Title: PTPA, Serine/threonine-protein phosphatase 2A activator in Macaca fascicularis

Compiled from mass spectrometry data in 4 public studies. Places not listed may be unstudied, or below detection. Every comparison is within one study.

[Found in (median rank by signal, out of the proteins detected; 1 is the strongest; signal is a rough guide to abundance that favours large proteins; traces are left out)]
- cerebral cortex [#460 of 5300 (1 study)]
- sperm [#290 of 1500 (1 study)]
- spinal cord [#540 of 5200 (1 study)]
- liver [#960 of 4300 (1 study)]

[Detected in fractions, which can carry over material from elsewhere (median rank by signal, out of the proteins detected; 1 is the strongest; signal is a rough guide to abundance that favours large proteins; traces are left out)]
- cerebral cortex, synaptosomes [#520 of 7900 (1 study)]